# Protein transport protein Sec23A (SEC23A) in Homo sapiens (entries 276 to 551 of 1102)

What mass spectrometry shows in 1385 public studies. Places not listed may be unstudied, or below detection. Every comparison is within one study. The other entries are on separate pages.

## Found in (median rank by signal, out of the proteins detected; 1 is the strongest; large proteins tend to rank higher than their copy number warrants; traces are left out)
• A-498 cells  rank 900 of 5300 (2 studies, 610 to 1200)
• A673 cells  rank 950 of 5900 (2 studies, 810 to 1100)
• SUM159PT cells  rank 930 of 5600 (5 studies, 630 to 1400)
• HAP1 cells  rank 1000 of 7000 (12 studies, middle half 890 to 1200)
• kidney cortex  rank 700 of 3100 (3 studies, 460 to 1500)
• hepatocyte spheroids  rank 710 of 3200 (3 studies, 570 to 900)
• thoracic aorta  rank 1000 of 6800 (1 study)
• colon organoids  rank 930 of 5400 (2 studies, 740 to 1100)
• vertebra bone marrow  rank 930 of 5400 (1 study)
• LNCaP cells  rank 890 of 5000 (8 studies, middle half 730 to 1200)
• LM3 cells  rank 920 of 5300 (1 study)
• iPSC-derived neural cells  rank 1200 of 8300 (1 study)
• lymphoma cell lines  rank 1200 of 9100 (1 study)
• QBI-293 cells  rank 1100 of 7000 (1 study)
• pancreatic neuroendocrine neoplasm  rank 1100 of 7000 (1 study)
• proximal tubular epithelial cells  rank 1000 of 6400 (1 study)
• OVCAR-3 cells  rank 1200 of 8700 (2 studies, 790 to 1600)
• LM2 cells  rank 1100 of 7400 (1 study)
• anus  rank 650 of 2600 (1 study)
• GSC456 glioblastoma stem cells  rank 1100 of 7000 (1 study)
• NB1 cells  rank 1200 of 8300 (2 studies, 810 to 1500)
• 3D intestinal model (Homo sapiens with Entamoeba histolytica)  rank 450 of 1200 (1 study)
• Huh7 cells (Homo sapiens with Dengue virus)  rank 550 of 1800 (1 study)
• H1299 cells  rank 1100 of 7300 (3 studies, 1100 to 2900)
• BEAS-2B cells  rank 930 of 5100 (2 studies, 560 to 1300)
• BT40 cells  rank 890 of 4600 (1 study)
• H1792 cells  rank 700 of 2900 (1 study)
• EA.hy926 cells  rank 1200 of 7900 (2 studies)
• duodenum  rank 480 of 1300 (2 studies, 420 to 540)
• RPTEC/TERT1 cells  rank 760 of 3300 (2 studies, 640 to 870)
• Ewing sarcoma xenograft tumors (Homo sapiens with Mus musculus)  rank 980 of 5600 (1 study)
• brown adipocytes  rank 730 of 3100 (1 study)
• iris  rank 690 of 2800 (1 study)
• astrocytes (Homo sapiens with Severe acute respiratory syndrome coronavirus 2)  rank 980 of 5600 (1 study)
• A549 cells (Homo sapiens with Influenza A virus)  rank 1100 of 7100 (4 studies, 680 to 1600)
• BE(2)-C cells  rank 970 of 5400 (2 studies, 510 to 1400)
• A2780 cells  rank 1000 of 6100 (4 studies, 630 to 1300)
• endometrium  rank 830 of 4000 (1 study)
• OE19 cells  rank 760 of 3200 (1 study)
• terminal ileum  rank 520 of 1500 (1 study)
• ovarian tumor  rank 1100 of 7300 (3 studies, 670 to 1400)
• teratoma  rank 780 of 3400 (1 study)
• kidney organoids  rank 830 of 3800 (2 studies, 480 to 1200)
• bronchial epithelial cells  rank 810 of 3700 (3 studies, 740 to 2400)
• oral squamous cell carcinoma  rank 900 of 4600 (1 study)
• Huh7 cells (Homo sapiens with Zika virus)  rank 570 of 1800 (1 study)
• HMEC-1 cells  rank 780 of 3300 (1 study)
• dermal microvascular endothelial cells  rank 1100 of 6700 (2 studies, 560 to 1600)
• T24 cells  rank 890 of 4400 (4 studies, 300 to 1200)
• 3D bone model  rank 780 of 3300 (1 study)
• iPSC-derived astrocytes  rank 1100 of 6800 (4 studies, 380 to 1600)
• fibroblastic foci  rank 610 of 2000 (2 studies, 500 to 720)
• GAMG cells  rank 1100 of 7000 (2 studies, 1100 to 1200)
• U2OS cells  rank 980 of 5000 (19 studies, middle half 750 to 1300)
• IMR-32 cells  rank 780 of 3200 (1 study)
• MDA-MB-415 cells  rank 880 of 4000 (1 study)
• lung tumor  rank 950 of 4700 (5 studies, 320 to 1700)
• pluripotent stem cells  rank 1000 of 5600 (1 study)
• urothelial tumoroids  rank 860 of 3800 (1 study)
• MO3.13 cells  rank 620 of 2000 (3 studies, 570 to 1200)
• keratinocytes  rank 890 of 4100 (6 studies, 690 to 1400)
• monocyte-derived mature dendritic cells  rank 880 of 3900 (1 study)
• liver microtissues  rank 510 of 1300 (1 study)
• LUHMES cells  rank 970 of 4700 (2 studies, 820 to 1100)
• iPSC-derived midbrain dopaminergic neurons  rank 1200 of 6800 (2 studies, 860 to 1500)
• prefrontal cortex  rank 1000 of 5000 (2 studies, 560 to 1400)
• urothelial tumor cells  rank 860 of 3700 (1 study)
• 786-O cells  rank 620 of 1900 (2 studies)
• cervical squamous cell carcinoma cells  rank 1100 of 6300 (1 study)
• SK-N-BE(2) cells  rank 1200 of 6600 (2 studies, 980 to 1300)
• MNT-1 cells  rank 1100 of 5800 (2 studies, 740 to 1400)
• LPS141 cells  rank 1200 of 6600 (1 study)
• Calu-3 cells (Homo sapiens with Severe acute respiratory syndrome coronavirus 2)  rank 1200 of 7400 (4 studies, 1100 to 1400)
• adrenal gland  rank 1100 of 6300 (3 studies, 710 to 1600)
• triple-negative breast cancer cells  rank 690 of 2300 (1 study)
• sonicate fluid  rank 760 of 2700 (1 study)
• HEK293T cells  rank 1000 of 5100 (46 studies, middle half 840 to 1300)
• RT-112 cells  rank 730 of 2600 (2 studies, 450 to 1000)
• ovarian carcinoma  rank 960 of 4400 (1 study)
• glioblastoma cells  rank 1000 of 5000 (6 studies, 260 to 2000)
• MIA PaCa-2 cells  rank 1000 of 5000 (12 studies, middle half 800 to 1200)
• SCaBER cells  rank 1100 of 5400 (1 study)
• macrophages  rank 880 of 3600 (2 studies, 770 to 980)
• decidua  rank 640 of 1900 (1 study)
• diffuse intrinsic pontine glioma cells  rank 740 of 2600 (1 study)
• MDA-MB-231 cells  rank 990 of 4600 (36 studies, middle half 780 to 1200)
• LS174T cells  rank 1000 of 4700 (2 studies, 870 to 1100)
• mature monocyte-derived dendritic cells  rank 910 of 3800 (1 study)
• Flp-In T-REx 293 cells  rank 1300 of 8300 (1 study)
• platelets  rank 850 of 3300 (6 studies, 760 to 1400)
• urothelial cells (Homo sapiens with BK polyomavirus)  rank 1300 of 7500 (1 study)
• NUGC-4 cells  rank 710 of 2300 (1 study)
• memory T cells  rank 1100 of 5500 (1 study)
• patient-derived glioblastoma cells  rank 950 of 4100 (1 study)
• AC16 cells (Homo sapiens with Severe acute respiratory syndrome coronavirus 2)  rank 980 of 4400 (1 study)
• lymphoblastoid cells  rank 890 of 3600 (2 studies, 810 to 980)
• QH cells  rank 890 of 3500 (1 study)
• Calu-3 cells  rank 1300 of 7400 (2 studies)
• KM12L4a cells  rank 1100 of 5600 (1 study)
• JHOC-5 cells  rank 1200 of 6900 (2 studies, 1100 to 1400)
• dermis  rank 750 of 2500 (2 studies, 600 to 900)
• U251 cells  rank 1100 of 5400 (3 studies, 920 to 1200)
• BT-20 cells  rank 1200 of 6000 (2 studies, 1100 to 1200)
• urothelial cells  rank 1300 of 7500 (1 study)
• iPSC-derived cardiomyocytes  rank 1000 of 4600 (8 studies, middle half 810 to 1200)
• colon submucosa/wall  rank 830 of 3000 (1 study)
• differentiated neural progenitor cells  rank 1200 of 5900 (1 study)
• blood platelets  rank 770 of 2600 (4 studies, 280 to 1300)
• metastatic tumor  rank 690 of 2100 (1 study)
• carotid atherosclerotic plaque  rank 840 of 3000 (2 studies, 760 to 920)
• cardiac organoids  rank 1100 of 5200 (2 studies, 1000 to 1200)
• HBLAK cells  rank 760 of 2400 (1 study)
• OKF6/TERT1 cells  rank 990 of 4100 (1 study)
• BT-549 cells  rank 1200 of 5900 (4 studies, 580 to 1500)
• A549 cells (Homo sapiens with Severe acute respiratory syndrome coronavirus 2)  rank 990 of 4100 (4 studies, 760 to 1200)
• iPSC-derived neuronal cells  rank 1400 of 7600 (1 study)
• 451Lu cells  rank 980 of 4000 (1 study)
• BT12 cells  rank 760 of 2400 (1 study)
• astrocytes (Homo sapiens with Human immunodeficiency virus 1 with Severe acute respiratory syndrome coronavirus 2)  rank 1200 of 5600 (1 study)
• HEK293 cells  rank 1200 of 5900 (47 studies, middle half 980 to 1500)
• 293T cells  rank 1100 of 5400 (2 studies, 800 to 1500)
• DU145 cells  rank 1200 of 6200 (2 studies, 1000 to 1400)
• HBEC3-KT cells  rank 1100 of 4600 (1 study)
• iPSC-derived macrophages  rank 1100 of 4500 (4 studies, 620 to 2000)
• transplanted colon organoids  rank 1100 of 4700 (1 study)
• giant cell tumor of bone cells  rank 1300 of 7000 (1 study)
• CFPAC-1 cells  rank 730 of 2200 (2 studies, 710 to 760)
• hippocampal graft (Homo sapiens with Mus musculus)  rank 1400 of 7600 (1 study)
• H4 neuroglioma cells  rank 930 of 3500 (1 study)
• HSMM-C3 cells  rank 1000 of 4100 (1 study)
• pancreatic tumor stroma  rank 690 of 1900 (1 study)
• CD4+CCR6+ T cells  rank 1100 of 5000 (1 study)
• HK-2 cells (Homo sapiens with Severe acute respiratory syndrome coronavirus 2)  rank 1100 of 4300 (1 study)
• neural stem cell spheroids  rank 820 of 2600 (1 study)
• HCC38 cells  rank 500 of 960 (1 study)
• IGROV1 cells  rank 1200 of 5200 (1 study)
• RH36 cells  rank 1100 of 4300 (1 study)
• testis  rank 1000 of 3900 (2 studies, 920 to 1100)
• MCF7-TR cells  rank 910 of 3100 (1 study)
• melanoma  rank 1400 of 7300 (3 studies, 990 to 1500)
• Ishikawa cells  rank 1200 of 5400 (2 studies, 900 to 1500)
• peripheral blood leukocytes  rank 1000 of 4100 (1 study)
• proximal colon  rank 650 of 1600 (1 study)
• prostate cancer cells  rank 1400 of 7100 (3 studies, 690 to 1400)
• BT-474 cells  rank 1300 of 5800 (4 studies, 780 to 1600)
• T-ALL cells  rank 1100 of 4800 (2 studies, 550 to 1700)
• left atrial appendage  rank 770 of 2200 (1 study)
• C-33 A cells  rank 610 of 1400 (1 study)
• SK-MEL-239 cells  rank 1100 of 4700 (1 study)
• femoral artery  rank 1000 of 3600 (1 study)
• cardiac microtissue  rank 950 of 3300 (1 study)
• AsPC-1 cells  rank 1000 of 4000 (3 studies, 680 to 1400)
• intrahepatic cholangiocarcinoma cell lines  rank 860 of 2700 (1 study)
• colon mucosa  rank 1000 of 3700 (4 studies, 800 to 1100)
• distal colon  rank 660 of 1600 (1 study)
• Panc-1 cells  rank 1200 of 5600 (8 studies, middle half 1000 to 1600)
• HEK293 Flp-In cells  rank 1500 of 8400 (1 study)
• peripheral blood leukemia cells  rank 1300 of 5600 (3 studies, 1100 to 1300)
• neuroblastoma cells  rank 1000 of 3800 (1 study)
• induced pluripotent stem cells  rank 1400 of 7200 (19 studies, middle half 1100 to 1900)
• OVSAHO cells  rank 1200 of 5000 (1 study)
• HCC827 cells  rank 1100 of 4500 (2 studies, 650 to 1600)
• cultured breast cell line  rank 1400 of 6900 (1 study)
• Burkitt lymphoma tumor  rank 1200 of 4900 (1 study)
• heart left ventricle  rank 1400 of 6800 (2 studies, 1300 to 1500)
• GP2d cells  rank 1300 of 6200 (1 study)
• iPSC-derived skeletal muscle cells  rank 580 of 1200 (1 study)
• circulating osteoprogenitor cells  rank 910 of 2900 (1 study)
• iPSC-derived neurons  rank 1400 of 6800 (6 studies, 990 to 1800)
• differentiated neurons  rank 970 of 3200 (1 study)
• SUIT-2.028 cells  rank 720 of 1700 (1 study)
• monocyte-derived mature dendritic cells (Homo sapiens with Human alphaherpesvirus 1)  rank 1100 of 3900 (1 study)
• 293T cells (Homo sapiens with Severe acute respiratory syndrome coronavirus 2)  rank 1500 of 7600 (1 study)
• left atrium  rank 1300 of 5300 (1 study)
• SNU-C5 cells (Homo sapiens with Escherichia coli)  rank 1700 of 9100 (1 study)
• intestine  rank 840 of 2400 (2 studies, 400 to 1300)
• H9 embryonic stem cells  rank 1200 of 4600 (1 study)
• SW48 cells  rank 1000 of 3400 (1 study)
• leukemic stem/progenitor cells  rank 1500 of 7800 (1 study)
• MCF-7 cells  rank 1200 of 4600 (32 studies, middle half 930 to 1500)
• Huh7 xenograft tumor (Homo sapiens with Mus musculus)  rank 1200 of 4400 (1 study)
• mobilized peripheral blood CD34+ cells  rank 1600 of 8300 (1 study)
• Flp-In 293 cells  rank 1500 of 7700 (1 study)
• HPAF-II cells  rank 910 of 2700 (3 studies, 620 to 1100)
• gastric tumor stroma  rank 690 of 1500 (1 study)
• A549-ACE2 cells (Homo sapiens with Severe acute respiratory syndrome-related coronavirus)  rank 1300 of 5700 (1 study)
• epithelium overlying fibroblastic foci  rank 880 of 2500 (1 study)
• SNU-475 cells  rank 560 of 1000 (1 study)
• SW1990 cells  rank 1500 of 7000 (1 study)
• CD34+ hematopoietic stem/progenitor cells  rank 1500 of 7000 (1 study)
• iPSC-derived cardiac cells  rank 1500 of 6800 (1 study)
• BLM cells  rank 1600 of 7700 (1 study)
• A549-ACE2 cells (Homo sapiens with Severe acute respiratory syndrome coronavirus 2)  rank 1300 of 5700 (3 studies, 1300 to 1700)
• colon  rank 1200 of 4400 (6 studies, 850 to 1500)
• UM-UC-3 cells  rank 1100 of 4100 (2 studies, 870 to 1400)
• lung  rank 990 of 3100 (9 studies, middle half 550 to 1000)
• naive T cells  rank 1300 of 5400 (1 study)
• AML cells  rank 1400 of 5800 (4 studies, 1200 to 2500)
• pheochromocytoma cells  rank 1100 of 3600 (1 study)
• iPSC-derived cardiomyocyte differentiation culture  rank 1200 of 4400 (1 study)
• glioma stem cells  rank 1500 of 7000 (3 studies, 1400 to 1600)
• pluripotent stem cell-derived neurons  rank 1100 of 4100 (1 study)
• SUIT-2 cells  rank 860 of 2300 (2 studies)
• HT-29 cells  rank 1500 of 7100 (6 studies, 1300 to 3000)
• lung adenocarcinoma cells  rank 1500 of 7100 (2 studies, 1300 to 1700)
• iPSC-derived dopaminergic neurons  rank 1700 of 8800 (1 study)
• B cells  rank 1300 of 4900 (2 studies, 1000 to 1500)
• Hs 766T cells  rank 890 of 2400 (2 studies, 800 to 980)
• Expi293F cells  rank 1100 of 3400 (1 study)
• subcutaneous adipose tissue  rank 1100 of 3900 (3 studies, 660 to 2500)
• epidermis of skin equivalent  rank 1100 of 3700 (1 study)
• NCI-H23 cells  rank 1400 of 5400 (2 studies, 1200 to 1500)
• exocrine pancreas parenchyma  rank 910 of 2500 (1 study)
• meningioma  rank 740 of 1600 (2 studies, 600 to 880)
• skin organoid epidermis  rank 1600 of 7100 (1 study)
• Jurkat cells  rank 1500 of 6200 (15 studies, middle half 1300 to 1800)
• Caki-2 cells  rank 1100 of 3300 (1 study)
• HaCaT cells  rank 1600 of 7100 (4 studies, 1300 to 2200)
• SNU-C5 cells  rank 1700 of 8000 (1 study)
• skull bone marrow  rank 1200 of 4300 (1 study)
• iPSC-derived midbrain progenitor cells  rank 1500 of 6700 (1 study)
• T-REx-293 cells  rank 1600 of 7100 (2 studies, 1200 to 2000)
• UMRC-2 cells  rank 920 of 2400 (1 study)
• A549-ACE2 cells  rank 1400 of 5700 (3 studies, 1300 to 1700)
• cultured cancer cells  rank 1700 of 8300 (1 study)
• urinary bladder  rank 1000 of 3100 (2 studies, 880 to 1200)
• 22Rv1 cells  rank 1400 of 5100 (8 studies, middle half 810 to 2500)
• SK-N-BE(2) cells (Homo sapiens with Human alphaherpesvirus 3)  rank 1400 of 5600 (1 study)
• mitral valve  rank 1000 of 3000 (1 study)
• 3D intestinal model  rank 620 of 1100 (1 study)
• HUVEC-CS cells  rank 1500 of 5900 (1 study)
• colorectal adenoma  rank 1400 of 5200 (2 studies, 1300 to 1500)
• MKN45 cells  rank 940 of 2400 (1 study)
• RKO cells  rank 1400 of 5200 (9 studies, middle half 1100 to 1600)
• mature monocyte-derived dendritic cells (Homo sapiens with human herpesvirus 1)  rank 1200 of 3800 (1 study)
• uterosacral ligament  rank 570 of 870 (1 study)
• SK-N-SH cells (Homo sapiens with Severe acute respiratory syndrome coronavirus 2)  rank 1300 of 4600 (1 study)
• LN-18 cells  rank 920 of 2300 (1 study)
• skin  rank 1200 of 3600 (8 studies, middle half 1000 to 1300)
• JeKo-1 cells  rank 1400 of 5500 (1 study)
• intermediate monocytes  rank 1200 of 4100 (1 study)
• DAOY cells  rank 1500 of 5900 (2 studies, 790 to 2200)
• myocardium  rank 1000 of 2800 (1 study)
• breast tumor  rank 1300 of 4100 (7 studies, 630 to 3100)
• HFE cells  rank 800 of 1700 (1 study)
• Huh7 cells (Homo sapiens with Poliovirus)  rank 830 of 1800 (1 study)
• skin mast cells  rank 1100 of 2900 (1 study)
• right atrium  rank 1400 of 5200 (2 studies, 1400 to 1500)
• sputum  rank 920 of 2200 (2 studies, 770 to 1100)
• pelvis bone marrow  rank 1500 of 5500 (1 study)
• HepaRG cells  rank 930 of 2200 (3 studies, 460 to 940)
• prostate tumor xenograft  rank 760 of 1500 (1 study)
• KG-1a cells  rank 1500 of 6000 (1 study)
• KYSE-270 cells  rank 1800 of 8300 (1 study)
• monocyte-derived mature dendritic cells (Homo sapiens with Human alphaherpesvirus 2)  rank 1200 of 3900 (1 study)
• KM12 cells  rank 1500 of 5500 (2 studies, 1000 to 1900)
• mature scar  rank 750 of 1400 (1 study)
• kidney tubulointerstitium  rank 1600 of 6800 (1 study)
• MCF10A cells  rank 1300 of 4500 (10 studies, middle half 1000 to 1600)
• ChiPS4 cells  rank 1200 of 3900 (1 study)
• gastric cancer cell lines  rank 1700 of 7500 (1 study)
• colon cancer cells  rank 1600 of 6100 (1 study)
• temporal cortex  rank 1400 of 4800 (2 studies, 1100 to 1700)
• thyroid  rank 880 of 1900 (3 studies, 470 to 1100)
• CD4+ T cells  rank 1400 of 5200 (4 studies, 750 to 2800)
• SK-HEP-1 cells  rank 1200 of 3600 (1 study)
• glioblastoma stem cells  rank 1200 of 3400 (1 study)
• OECM-1 cells  rank 1700 of 6700 (1 study)
• pancreatic tumor epithelium  rank 1200 of 3200 (1 study)
• ascending colon  rank 970 of 2300 (1 study)
• pancreas  rank 1600 of 6200 (3 studies, 1200 to 2400)
• kidney  rank 1200 of 3600 (6 studies, 870 to 1600)
• RCC4 cells  rank 1600 of 6300 (1 study)
• white matter  rank 1500 of 5200 (2 studies, 1400 to 1600)
• NALM-6 cells  rank 1900 of 8100 (1 study)
• low-density neutrophils  rank 1200 of 3200 (1 study)